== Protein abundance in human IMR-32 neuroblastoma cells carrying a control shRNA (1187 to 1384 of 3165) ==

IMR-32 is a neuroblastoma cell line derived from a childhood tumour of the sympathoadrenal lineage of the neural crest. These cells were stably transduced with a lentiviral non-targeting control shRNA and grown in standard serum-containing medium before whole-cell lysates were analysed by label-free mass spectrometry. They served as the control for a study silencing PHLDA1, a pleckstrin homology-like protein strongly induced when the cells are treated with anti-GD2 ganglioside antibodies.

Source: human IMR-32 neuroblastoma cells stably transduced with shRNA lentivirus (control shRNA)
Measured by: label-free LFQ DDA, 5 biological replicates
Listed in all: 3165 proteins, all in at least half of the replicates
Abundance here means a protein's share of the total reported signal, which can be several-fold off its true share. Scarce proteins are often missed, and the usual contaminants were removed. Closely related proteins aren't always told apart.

{"rank": 1187, "gene": "UBXN1", "protein id": "Q04323", "protein name": "UBX domain-containing protein 1", "share (%)": 0.014}
{"rank": 1188, "gene": "NIFK", "protein id": "Q9BYG3", "protein name": "MKI67 FHA domain-interacting nucleolar phosphoprotein", "share (%)": 0.014}
{"rank": 1189, "gene": "IARS2", "protein id": "Q9NSE4", "protein name": "Isoleucine--tRNA ligase, mitochondrial", "share (%)": 0.014}
{"rank": 1190, "gene": "CLUH", "protein id": "A0A494C0R8", "protein name": "Clustered mitochondria protein homolog", "share (%)": 0.014}
{"rank": 1191, "gene": "SRSF5", "protein id": "Q13243", "protein name": "Serine/arginine-rich splicing factor 5", "share (%)": 0.014}
{"rank": 1192, "gene": "TNPO2", "protein id": "O14787", "protein name": "Transportin-2", "share (%)": 0.014}
{"rank": 1193, "gene": "ANXA2", "protein id": "P07355", "protein name": "Annexin A2", "share (%)": 0.014}
{"rank": 1194, "gene": "USP22", "protein id": "Q9UPT9", "protein name": "Ubiquitin carboxyl-terminal hydrolase 22", "share (%)": 0.014}
{"rank": 1195, "gene": "GPC1", "protein id": "P35052", "protein name": "Glypican-1", "share (%)": 0.014}
{"rank": 1196, "gene": "CDK1", "protein id": "P06493", "protein name": "Cyclin-dependent kinase 1", "share (%)": 0.014}
{"rank": 1197, "gene": "TYMS", "protein id": "P04818", "protein name": "Thymidylate synthase", "share (%)": 0.014}
{"rank": 1198, "gene": "SEC63", "protein id": "Q9UGP8", "protein name": "Translocation protein SEC63 homolog", "share (%)": 0.014}
{"rank": 1199, "gene": "TPM2", "protein id": "P07951", "protein name": "Tropomyosin beta chain", "share (%)": 0.014}
{"rank": 1200, "gene": "TM9SF2", "protein id": "Q99805", "protein name": "Transmembrane 9 superfamily member 2", "share (%)": 0.014}
{"rank": 1201, "gene": "L1CAM", "protein id": "P32004", "protein name": "Neural cell adhesion molecule L1", "share (%)": 0.014}
{"rank": 1202, "gene": "FARSB", "protein id": "Q9NSD9", "protein name": "Phenylalanine--tRNA ligase beta subunit", "share (%)": 0.014}
{"rank": 1203, "gene": "TMED7", "protein id": "Q9Y3B3", "protein name": "Transmembrane emp24 domain-containing protein 7", "share (%)": 0.014}
{"rank": 1204, "gene": "CYP51A1", "protein id": "Q16850", "protein name": "Lanosterol 14-alpha demethylase", "share (%)": 0.014}
{"rank": 1205, "gene": "CSNK2A2", "protein id": "P19784", "protein name": "Casein kinase II subunit alpha'", "share (%)": 0.013}
{"rank": 1206, "gene": "ENOPH1", "protein id": "Q9UHY7", "protein name": "Enolase-phosphatase E1", "share (%)": 0.013}
{"rank": 1207, "gene": "TPR", "protein id": "P12270", "protein name": "Nucleoprotein TPR", "share (%)": 0.013}
{"rank": 1208, "gene": "RBM25", "protein id": "P49756", "protein name": "RNA-binding protein 25", "share (%)": 0.013}
{"rank": 1209, "gene": "GATC", "protein id": "O43716", "protein name": "Glutamyl-tRNA(Gln) amidotransferase subunit C, mitochondrial", "share (%)": 0.013}
{"rank": 1210, "gene": "GSTM2", "protein id": "P28161", "protein name": "Glutathione S-transferase Mu 2", "share (%)": 0.013}
{"rank": 1211, "gene": "AIMP2", "protein id": "Q13155", "protein name": "Aminoacyl tRNA synthase complex-interacting multifunctional protein 2", "share (%)": 0.013}
{"rank": 1212, "gene": "SEC61B", "protein id": "P60468", "protein name": "Protein transport protein Sec61 subunit beta", "share (%)": 0.013}
{"rank": 1213, "gene": "SRP72", "protein id": "O76094", "protein name": "Signal recognition particle subunit SRP72", "share (%)": 0.013}
{"rank": 1214, "gene": "BRIX1", "protein id": "Q8TDN6", "protein name": "Ribosome biogenesis protein BRX1 homolog", "share (%)": 0.013}
{"rank": 1215, "gene": "NPLOC4", "protein id": "Q8TAT6", "protein name": "Nuclear protein localization protein 4 homolog", "share (%)": 0.013}
{"rank": 1216, "gene": "EIF2S2", "protein id": "P20042", "protein name": "Eukaryotic translation initiation factor 2 subunit 2", "share (%)": 0.013}
{"rank": 1217, "gene": "CCNY", "protein id": "Q8ND76", "protein name": "Cyclin-Y", "share (%)": 0.013}
{"rank": 1218, "gene": "GFPT1", "protein id": "Q06210", "protein name": "Glutamine--fructose-6-phosphate aminotransferase [isomerizing] 1", "share (%)": 0.013}
{"rank": 1219, "gene": "IRF2BP2", "protein id": "Q7Z5L9", "protein name": "Interferon regulatory factor 2-binding protein 2", "share (%)": 0.013}
{"rank": 1220, "gene": "ANXA5", "protein id": "P08758", "protein name": "Annexin A5", "share (%)": 0.013}
{"rank": 1221, "gene": "UQCRFS1", "protein id": "P47985", "protein name": "Cytochrome b-c1 complex subunit Rieske, mitochondrial", "share (%)": 0.013}
{"rank": 1222, "gene": "SLC16A1", "protein id": "P53985", "protein name": "Monocarboxylate transporter 1", "share (%)": 0.013}
{"rank": 1223, "gene": "STAT3", "protein id": "P40763", "protein name": "Signal transducer and activator of transcription 3", "share (%)": 0.013}
{"rank": 1224, "gene": "NUP43", "protein id": "Q8NFH3", "protein name": "Nucleoporin Nup43", "share (%)": 0.013}
{"rank": 1225, "gene": "WBP11", "protein id": "Q9Y2W2", "protein name": "WW domain-binding protein 11", "share (%)": 0.013}
{"rank": 1226, "gene": "PSMD6", "protein id": "Q15008", "protein name": "26S proteasome non-ATPase regulatory subunit 6", "share (%)": 0.013}
{"rank": 1227, "gene": "EIF5", "protein id": "P55010", "protein name": "Eukaryotic translation initiation factor 5", "share (%)": 0.013}
{"rank": 1228, "gene": "OAT", "protein id": "P04181", "protein name": "Ornithine aminotransferase, mitochondrial", "share (%)": 0.013}
{"rank": 1229, "gene": "SACM1L", "protein id": "Q9NTJ5", "protein name": "Phosphatidylinositol-3-phosphatase SAC1", "share (%)": 0.013}
{"rank": 1230, "gene": "NOP58", "protein id": "Q9Y2X3", "protein name": "Nucleolar protein 58", "share (%)": 0.013}
{"rank": 1231, "gene": "ATXN10", "protein id": "Q9UBB4", "protein name": "Ataxin-10", "share (%)": 0.013}
{"rank": 1232, "gene": "SYN2", "protein id": "Q92777", "protein name": "Synapsin-2", "share (%)": 0.013}
{"rank": 1233, "gene": "GNL3", "protein id": "Q9BVP2", "protein name": "Guanine nucleotide-binding protein-like 3", "share (%)": 0.013}
{"rank": 1234, "gene": "CDC73", "protein id": "Q6P1J9", "protein name": "Parafibromin", "share (%)": 0.013}
{"rank": 1235, "gene": "METAP1", "protein id": "P53582", "protein name": "Methionine aminopeptidase 1", "share (%)": 0.013}
{"rank": 1236, "gene": "YTHDF2", "protein id": "Q9Y5A9", "protein name": "YTH domain-containing family protein 2", "share (%)": 0.013}
{"rank": 1237, "gene": "TSG101", "protein id": "Q99816", "protein name": "Tumor susceptibility gene 101 protein", "share (%)": 0.013}
{"rank": 1238, "gene": "CPSF7", "protein id": "Q8N684", "protein name": "Cleavage and polyadenylation specificity factor subunit 7", "share (%)": 0.013}
{"rank": 1239, "gene": "ZNF451", "protein id": "Q9Y4E5", "protein name": "E3 SUMO-protein ligase ZNF451", "share (%)": 0.013}
{"rank": 1240, "gene": "PRPH", "protein id": "P41219", "protein name": "Peripherin", "share (%)": 0.013}
{"rank": 1241, "gene": "CHD3", "protein id": "Q12873", "protein name": "Chromodomain-helicase-DNA-binding protein 3", "share (%)": 0.013}
{"rank": 1242, "gene": "YKT6", "protein id": "O15498", "protein name": "Synaptobrevin homolog YKT6", "share (%)": 0.013}
{"rank": 1243, "gene": "PTBP2", "protein id": "Q9UKA9", "protein name": "Polypyrimidine tract-binding protein 2", "share (%)": 0.013}
{"rank": 1244, "gene": "ADSL", "protein id": "P30566", "protein name": "Adenylosuccinate lyase", "share (%)": 0.013}
{"rank": 1245, "gene": "PLOD1", "protein id": "Q02809", "protein name": "Procollagen-lysine,2-oxoglutarate 5-dioxygenase 1", "share (%)": 0.013}
{"rank": 1246, "gene": "CAPZB", "protein id": "B1AK88", "protein name": "F-actin-capping protein subunit beta", "share (%)": 0.013}
{"rank": 1247, "gene": "LYPLA1", "protein id": "O75608", "protein name": "Acyl-protein thioesterase 1", "share (%)": 0.013}
{"rank": 1248, "gene": "NSFL1C", "protein id": "Q9UNZ2", "protein name": "NSFL1 cofactor p47", "share (%)": 0.013}
{"rank": 1249, "gene": "SYP", "protein id": "P08247", "protein name": "Synaptophysin", "share (%)": 0.013}
{"rank": 1250, "gene": "OGA", "protein id": "O60502", "protein name": "Protein O-GlcNAcase", "share (%)": 0.013}
{"rank": 1251, "gene": "GET3", "protein id": "O43681", "protein name": "ATPase GET3", "share (%)": 0.013}
{"rank": 1252, "gene": "AIFM1", "protein id": "O95831", "protein name": "Apoptosis-inducing factor 1, mitochondrial", "share (%)": 0.013}
{"rank": 1253, "gene": "VPS35", "protein id": "Q96QK1", "protein name": "Vacuolar protein sorting-associated protein 35", "share (%)": 0.013}
{"rank": 1254, "gene": "NAA10", "protein id": "P41227", "protein name": "N-alpha-acetyltransferase 10", "share (%)": 0.013}
{"rank": 1255, "gene": "BAX", "protein id": "Q07812", "protein name": "Apoptosis regulator BAX", "share (%)": 0.013}
{"rank": 1256, "gene": "PDE12", "protein id": "Q6L8Q7", "protein name": "2',5'-phosphodiesterase 12", "share (%)": 0.013}
{"rank": 1257, "gene": "KCTD12", "protein id": "Q96CX2", "protein name": "BTB/POZ domain-containing protein KCTD12", "share (%)": 0.013}
{"rank": 1258, "gene": "WDHD1", "protein id": "O75717", "protein name": "WD repeat and HMG-box DNA-binding protein 1", "share (%)": 0.013}
{"rank": 1259, "gene": "KPNA6", "protein id": "O60684", "protein name": "Importin subunit alpha-7", "share (%)": 0.013}
{"rank": 1260, "gene": "AP2A2", "protein id": "O94973", "protein name": "AP-2 complex subunit alpha-2", "share (%)": 0.013}
{"rank": 1261, "gene": "SRRM1", "protein id": "Q8IYB3", "protein name": "Serine/arginine repetitive matrix protein 1", "share (%)": 0.013}
{"rank": 1262, "gene": "FKBP8", "protein id": "Q14318", "protein name": "Peptidyl-prolyl cis-trans isomerase FKBP8", "share (%)": 0.013}
{"rank": 1263, "gene": "NT5DC3", "protein id": "Q86UY8", "protein name": "5'-nucleotidase domain-containing protein 3", "share (%)": 0.013}
{"rank": 1264, "gene": "ACYP1", "protein id": "P07311", "protein name": "Acylphosphatase-1", "share (%)": 0.013}
{"rank": 1265, "gene": "VPS13B", "protein id": "Q7Z7G8", "protein name": "Intermembrane lipid transfer protein VPS13B", "share (%)": 0.013}
{"rank": 1266, "gene": "DCLK1", "protein id": "O15075", "protein name": "Serine/threonine-protein kinase DCLK1", "share (%)": 0.013}
{"rank": 1267, "gene": "CMPK1", "protein id": "P30085", "protein name": "UMP-CMP kinase", "share (%)": 0.013}
{"rank": 1268, "gene": "DDX47", "protein id": "Q9H0S4", "protein name": "Probable ATP-dependent RNA helicase DDX47", "share (%)": 0.013}
{"rank": 1269, "gene": "PRPF6", "protein id": "O94906", "protein name": "Pre-mRNA-processing factor 6", "share (%)": 0.013}
{"rank": 1270, "gene": "ATP6V1E1", "protein id": "P36543", "protein name": "V-type proton ATPase subunit E 1", "share (%)": 0.013}
{"rank": 1271, "gene": "YTHDF1", "protein id": "Q9BYJ9", "protein name": "YTH domain-containing family protein 1", "share (%)": 0.013}
{"rank": 1272, "gene": "EHD1", "protein id": "Q9H4M9", "protein name": "EH domain-containing protein 1", "share (%)": 0.013}
{"rank": 1273, "gene": "ETFA", "protein id": "P13804", "protein name": "Electron transfer flavoprotein subunit alpha, mitochondrial", "share (%)": 0.013}
{"rank": 1274, "gene": "HYPK", "protein id": "Q9NX55", "protein name": "Huntingtin-interacting protein K", "share (%)": 0.013}
{"rank": 1275, "gene": "CBFA2T2", "protein id": "O43439", "protein name": "Protein CBFA2T2", "share (%)": 0.013}
{"rank": 1276, "gene": "SYN1", "protein id": "P17600", "protein name": "Synapsin-1", "share (%)": 0.013}
{"rank": 1277, "gene": "SARS2", "protein id": "Q9NP81", "protein name": "Serine--tRNA ligase, mitochondrial", "share (%)": 0.013}
{"rank": 1278, "gene": "SMARCB1", "protein id": "Q12824", "protein name": "SWI/SNF-related matrix-associated actin-dependent regulator of chromatin subfamily B member 1", "share (%)": 0.013}
{"rank": 1279, "gene": "SRCAP", "protein id": "Q6ZRS2", "protein name": "Helicase SRCAP", "share (%)": 0.013}
{"rank": 1280, "gene": "ARCN1", "protein id": "P48444", "protein name": "Coatomer subunit delta", "share (%)": 0.013}
{"rank": 1281, "gene": "RAB35", "protein id": "Q15286", "protein name": "Ras-related protein Rab-35", "share (%)": 0.013}
{"rank": 1282, "gene": "UCHL5", "protein id": "Q9Y5K5", "protein name": "Ubiquitin carboxyl-terminal hydrolase isozyme L5", "share (%)": 0.012}
{"rank": 1283, "gene": "TMED9", "protein id": "Q9BVK6", "protein name": "Transmembrane emp24 domain-containing protein 9", "share (%)": 0.012}
{"rank": 1284, "gene": "PHF5A", "protein id": "Q7RTV0", "protein name": "PHD finger-like domain-containing protein 5A", "share (%)": 0.012}
{"rank": 1285, "gene": "NUDT1", "protein id": "P36639", "protein name": "Oxidized purine nucleoside triphosphate hydrolase", "share (%)": 0.012}
{"rank": 1286, "gene": "RFC3", "protein id": "P40938", "protein name": "Replication factor C subunit 3", "share (%)": 0.012}
{"rank": 1287, "gene": "PYM1", "protein id": "Q9BRP8", "protein name": "Partner of Y14 and mago", "share (%)": 0.012}
{"rank": 1288, "gene": "MTREX", "protein id": "P42285", "protein name": "Exosome RNA helicase MTR4", "share (%)": 0.012}
{"rank": 1289, "gene": "OXCT1", "protein id": "P55809", "protein name": "Succinyl-CoA:3-ketoacid coenzyme A transferase 1, mitochondrial", "share (%)": 0.012}
{"rank": 1290, "gene": "EMG1", "protein id": "Q92979", "protein name": "Ribosomal RNA small subunit methyltransferase NEP1", "share (%)": 0.012}
{"rank": 1291, "gene": "SSBP3/SSBP2", "protein id": "Q9BWW4", "protein name": "Single-stranded DNA-binding protein 3", "share (%)": 0.012}
{"rank": 1292, "gene": "PUS7", "protein id": "Q96PZ0", "protein name": "Pseudouridylate synthase 7 homolog", "share (%)": 0.012}
{"rank": 1293, "gene": "EVC2", "protein id": "Q86UK5", "protein name": "Limbin", "share (%)": 0.012}
{"rank": 1294, "gene": "EEF1E1", "protein id": "O43324", "protein name": "Eukaryotic translation elongation factor 1 epsilon-1", "share (%)": 0.012}
{"rank": 1295, "gene": "CISD2", "protein id": "Q8N5K1", "protein name": "CDGSH iron-sulfur domain-containing protein 2", "share (%)": 0.012}
{"rank": 1296, "gene": "PTRHD1", "protein id": "Q6GMV3", "protein name": "Putative peptidyl-tRNA hydrolase PTRHD1", "share (%)": 0.012}
{"rank": 1297, "gene": "MESD", "protein id": "Q14696", "protein name": "LRP chaperone MESD", "share (%)": 0.012}
{"rank": 1298, "gene": "LSM14B", "protein id": "Q9BX40", "protein name": "Protein LSM14 homolog B", "share (%)": 0.012}
{"rank": 1299, "gene": "PNN", "protein id": "Q9H307", "protein name": "Pinin", "share (%)": 0.012}
{"rank": 1300, "gene": "ARPC2", "protein id": "O15144", "protein name": "Actin-related protein 2/3 complex subunit 2", "share (%)": 0.012}
{"rank": 1301, "gene": "BDH1", "protein id": "Q02338", "protein name": "D-beta-hydroxybutyrate dehydrogenase, mitochondrial", "share (%)": 0.012}
{"rank": 1302, "gene": "TMED2", "protein id": "Q15363", "protein name": "Transmembrane emp24 domain-containing protein 2", "share (%)": 0.012}
{"rank": 1303, "gene": "PHF6", "protein id": "Q8IWS0", "protein name": "PHD finger protein 6", "share (%)": 0.012}
{"rank": 1304, "gene": "MRPL20", "protein id": "Q9BYC9", "protein name": "Large ribosomal subunit protein bL20m", "share (%)": 0.012}
{"rank": 1305, "gene": "DCTPP1", "protein id": "Q9H773", "protein name": "dCTP pyrophosphatase 1", "share (%)": 0.012}
{"rank": 1306, "gene": "ITGB1", "protein id": "P05556", "protein name": "Integrin beta-1", "share (%)": 0.012}
{"rank": 1307, "gene": "GNG12", "protein id": "Q9UBI6", "protein name": "Guanine nucleotide-binding protein G(I)/G(S)/G(O) subunit gamma-12", "share (%)": 0.012}
{"rank": 1308, "gene": "FRG1", "protein id": "Q14331", "protein name": "Protein FRG1", "share (%)": 0.012}
{"rank": 1309, "gene": "PSMC3", "protein id": "P17980", "protein name": "26S proteasome regulatory subunit 6A", "share (%)": 0.012}
{"rank": 1310, "gene": "ADD2", "protein id": "P35612", "protein name": "Beta-adducin", "share (%)": 0.012}
{"rank": 1311, "gene": "MDN1", "protein id": "Q9NU22", "protein name": "Midasin", "share (%)": 0.012}
{"rank": 1312, "gene": "RDX", "protein id": "P35241", "protein name": "Radixin", "share (%)": 0.012}
{"rank": 1313, "gene": "MAB21L1", "protein id": "Q13394", "protein name": "Putative nucleotidyltransferase MAB21L1", "share (%)": 0.012}
{"rank": 1314, "gene": "PTCD3", "protein id": "Q96EY7", "protein name": "Small ribosomal subunit protein mS39", "share (%)": 0.012}
{"rank": 1315, "gene": "MSH2", "protein id": "P43246", "protein name": "DNA mismatch repair protein Msh2", "share (%)": 0.012}
{"rank": 1316, "gene": "UBE2C", "protein id": "O00762", "protein name": "Ubiquitin-conjugating enzyme E2 C", "share (%)": 0.012}
{"rank": 1317, "gene": "UBE2E3", "protein id": "Q969T4", "protein name": "Ubiquitin-conjugating enzyme E2 E3", "share (%)": 0.012}
{"rank": 1318, "gene": "PDS5B", "protein id": "Q9NTI5", "protein name": "Sister chromatid cohesion protein PDS5 homolog B", "share (%)": 0.012}
{"rank": 1319, "gene": "IARS1", "protein id": "P41252", "protein name": "Isoleucine--tRNA ligase, cytoplasmic", "share (%)": 0.012}
{"rank": 1320, "gene": "CUL9", "protein id": "Q8IWT3", "protein name": "Cullin-9", "share (%)": 0.012}
{"rank": 1321, "gene": "PCNP", "protein id": "Q8WW12", "protein name": "PEST proteolytic signal-containing nuclear protein", "share (%)": 0.012}
{"rank": 1322, "gene": "CYLD", "protein id": "Q9NQC7", "protein name": "Ubiquitin carboxyl-terminal hydrolase CYLD", "share (%)": 0.012}
{"rank": 1323, "gene": "CTBP1", "protein id": "Q13363", "protein name": "C-terminal-binding protein 1", "share (%)": 0.012}
{"rank": 1324, "gene": "TIPRL", "protein id": "O75663", "protein name": "TIP41-like protein", "share (%)": 0.012}
{"rank": 1325, "gene": "YTHDF3", "protein id": "Q7Z739", "protein name": "YTH domain-containing family protein 3", "share (%)": 0.012}
{"rank": 1326, "gene": "SCCPDH", "protein id": "Q8NBX0", "protein name": "Saccharopine dehydrogenase-like oxidoreductase", "share (%)": 0.012}
{"rank": 1327, "gene": "MRPL37", "protein id": "Q9BZE1", "protein name": "Large ribosomal subunit protein mL37", "share (%)": 0.012}
{"rank": 1328, "gene": "RIT1", "protein id": "Q92963", "protein name": "GTP-binding protein Rit1", "share (%)": 0.012}
{"rank": 1329, "gene": "MRPL43", "protein id": "Q8N983", "protein name": "Large ribosomal subunit protein mL43", "share (%)": 0.012}
{"rank": 1330, "gene": "GAMT", "protein id": "Q14353", "protein name": "Guanidinoacetate N-methyltransferase", "share (%)": 0.012}
{"rank": 1331, "gene": "NDUFA13", "protein id": "Q9P0J0", "protein name": "NADH dehydrogenase [ubiquinone] 1 alpha subcomplex subunit 13", "share (%)": 0.012}
{"rank": 1332, "gene": "NIT2", "protein id": "Q9NQR4", "protein name": "Omega-amidase NIT2", "share (%)": 0.012}
{"rank": 1333, "gene": "NLN", "protein id": "Q9BYT8", "protein name": "Neurolysin, mitochondrial", "share (%)": 0.012}
{"rank": 1334, "gene": "SSR1", "protein id": "P43307", "protein name": "Translocon-associated protein subunit alpha", "share (%)": 0.012}
{"rank": 1335, "gene": "SUPT5H", "protein id": "O00267", "protein name": "Transcription elongation factor SPT5", "share (%)": 0.012}
{"rank": 1336, "gene": "HUWE1", "protein id": "Q7Z6Z7", "protein name": "E3 ubiquitin-protein ligase HUWE1", "share (%)": 0.012}
{"rank": 1337, "gene": "PQBP1", "protein id": "O60828", "protein name": "Polyglutamine-binding protein 1", "share (%)": 0.012}
{"rank": 1338, "gene": "COPB1", "protein id": "P53618", "protein name": "Coatomer subunit beta", "share (%)": 0.012}
{"rank": 1339, "gene": "SGTA", "protein id": "O43765", "protein name": "Small glutamine-rich tetratricopeptide repeat-containing protein alpha", "share (%)": 0.012}
{"rank": 1340, "gene": "NOMO3/NOMO2", "protein id": "P69849", "protein name": "BOS complex subunit NOMO3", "share (%)": 0.012}
{"rank": 1341, "gene": "ARHGEF2", "protein id": "Q92974", "protein name": "Rho guanine nucleotide exchange factor 2", "share (%)": 0.012}
{"rank": 1342, "gene": "LEMD2", "protein id": "Q8NC56", "protein name": "LEM domain-containing protein 2", "share (%)": 0.012}
{"rank": 1343, "gene": "ARF6", "protein id": "P62330", "protein name": "ADP-ribosylation factor 6", "share (%)": 0.012}
{"rank": 1344, "gene": "LAMP1", "protein id": "P11279", "protein name": "Lysosome-associated membrane glycoprotein 1", "share (%)": 0.012}
{"rank": 1345, "gene": "SKIC2", "protein id": "Q15477", "protein name": "Superkiller complex protein 2", "share (%)": 0.012}
{"rank": 1346, "gene": "PPME1", "protein id": "Q9Y570", "protein name": "Protein phosphatase methylesterase 1", "share (%)": 0.012}
{"rank": 1347, "gene": "AK1", "protein id": "P00568", "protein name": "Adenylate kinase isoenzyme 1", "share (%)": 0.012}
{"rank": 1348, "gene": "FAM162A", "protein id": "Q96A26", "protein name": "Protein FAM162A", "share (%)": 0.012}
{"rank": 1349, "gene": "OCIAD2", "protein id": "Q56VL3", "protein name": "OCIA domain-containing protein 2", "share (%)": 0.012}
{"rank": 1350, "gene": "ALDH9A1", "protein id": "P49189", "protein name": "4-trimethylaminobutyraldehyde dehydrogenase", "share (%)": 0.012}
{"rank": 1351, "gene": "YY1", "protein id": "P25490", "protein name": "Transcriptional repressor protein YY1", "share (%)": 0.012}
{"rank": 1352, "gene": "BCAS2", "protein id": "O75934", "protein name": "Pre-mRNA-splicing factor SPF27", "share (%)": 0.012}
{"rank": 1353, "gene": "MAPK1", "protein id": "P28482", "protein name": "Mitogen-activated protein kinase 1", "share (%)": 0.012}
{"rank": 1354, "gene": "RBM10", "protein id": "P98175", "protein name": "RNA-binding protein 10", "share (%)": 0.012}
{"rank": 1355, "gene": "ERO1A", "protein id": "Q96HE7", "protein name": "ERO1-like protein alpha", "share (%)": 0.012}
{"rank": 1356, "gene": "HGS", "protein id": "O14964", "protein name": "Hepatocyte growth factor-regulated tyrosine kinase substrate", "share (%)": 0.012}
{"rank": 1357, "gene": "GTF2F2", "protein id": "P13984", "protein name": "General transcription factor IIF subunit 2", "share (%)": 0.012}
{"rank": 1358, "gene": "HINT2", "protein id": "Q9BX68", "protein name": "Adenosine 5'-monophosphoramidase HINT2", "share (%)": 0.012}
{"rank": 1359, "gene": "COA7", "protein id": "Q96BR5", "protein name": "Cytochrome c oxidase assembly factor 7", "share (%)": 0.012}
{"rank": 1360, "gene": "TBL2", "protein id": "Q9Y4P3", "protein name": "Transducin beta-like protein 2", "share (%)": 0.012}
{"rank": 1361, "gene": "TMOD2", "protein id": "Q9NZR1", "protein name": "Tropomodulin-2", "share (%)": 0.012}
{"rank": 1362, "gene": "GNAI3", "protein id": "P08754", "protein name": "Guanine nucleotide-binding protein G(i) subunit alpha-3", "share (%)": 0.012}
{"rank": 1363, "gene": "NUDT11/NUDT10", "protein id": "Q96G61", "protein name": "Diphosphoinositol polyphosphate phosphohydrolase 3-beta", "share (%)": 0.012}
{"rank": 1364, "gene": "PPAT", "protein id": "Q06203", "protein name": "Amidophosphoribosyltransferase", "share (%)": 0.012}
{"rank": 1365, "gene": "HSPA4L", "protein id": "O95757", "protein name": "Heat shock 70 kDa protein 4L", "share (%)": 0.012}
{"rank": 1366, "gene": "IPMK", "protein id": "Q8NFU5", "protein name": "Inositol polyphosphate multikinase", "share (%)": 0.012}
{"rank": 1367, "gene": "H3-7", "protein id": "Q5TEC6", "protein name": "Histone H3-7", "share (%)": 0.012}
{"rank": 1368, "gene": "MIX23", "protein id": "Q4VC31", "protein name": "Protein MIX23", "share (%)": 0.012}
{"rank": 1369, "gene": "PPP2R5D", "protein id": "Q14738", "protein name": "Serine/threonine-protein phosphatase 2A 56 kDa regulatory subunit delta isoform", "share (%)": 0.012}
{"rank": 1370, "gene": "MFAP1", "protein id": "P55081", "protein name": "Microfibrillar-associated protein 1", "share (%)": 0.012}
{"rank": 1371, "gene": "ATP6V1D", "protein id": "Q9Y5K8", "protein name": "V-type proton ATPase subunit D", "share (%)": 0.012}
{"rank": 1372, "gene": "CTNNA1", "protein id": "P35221", "protein name": "Catenin alpha-1", "share (%)": 0.012}
{"rank": 1373, "gene": "RAVER1", "protein id": "A0A087WZ13", "protein name": "Ribonucleoprotein PTB-binding 1", "share (%)": 0.012}
{"rank": 1374, "gene": "DDX10", "protein id": "Q13206", "protein name": "Probable ATP-dependent RNA helicase DDX10", "share (%)": 0.012}
{"rank": 1375, "gene": "GPC2", "protein id": "Q8N158", "protein name": "Glypican-2", "share (%)": 0.012}
{"rank": 1376, "gene": "GDPD1", "protein id": "Q8N9F7", "protein name": "Lysophospholipase D GDPD1", "share (%)": 0.012}
{"rank": 1377, "gene": "TACO1", "protein id": "Q9BSH4", "protein name": "Translational activator of cytochrome c oxidase 1", "share (%)": 0.012}
{"rank": 1378, "gene": "EIF3G", "protein id": "O75821", "protein name": "Eukaryotic translation initiation factor 3 subunit G", "share (%)": 0.012}
{"rank": 1379, "gene": "NAXE", "protein id": "Q8NCW5", "protein name": "NAD(P)H-hydrate epimerase", "share (%)": 0.012}
{"rank": 1380, "gene": "RBFOX2", "protein id": "O43251", "protein name": "RNA binding protein fox-1 homolog 2", "share (%)": 0.012}
{"rank": 1381, "gene": "DNAJC9", "protein id": "Q8WXX5", "protein name": "DnaJ homolog subfamily C member 9", "share (%)": 0.012}
{"rank": 1382, "gene": "SRSF10", "protein id": "O75494", "protein name": "Serine/arginine-rich splicing factor 10", "share (%)": 0.012}
{"rank": 1383, "gene": "CRKL", "protein id": "P46109", "protein name": "Crk-like protein", "share (%)": 0.012}
{"rank": 1384, "gene": "TCAF1", "protein id": "Q9Y4C2", "protein name": "TRPM8 channel-associated factor 1", "share (%)": 0.012}